ER membrane protein complex subunit 8 (EMC8) in Chlorocebus sabaeus

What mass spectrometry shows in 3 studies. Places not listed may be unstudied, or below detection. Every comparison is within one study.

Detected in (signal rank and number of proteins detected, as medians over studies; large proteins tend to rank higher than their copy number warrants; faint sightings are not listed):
COS-7 cells [rank 3100 of 7900 (1 study)]
Vero E6 cells (Chlorocebus sabaeus with Severe acute respiratory syndrome coronavirus 2) [rank 2700 of 5200 (2 studies)]
Vero E6 cells [rank 2900 of 5100 (2 studies, 2800 to 3000)]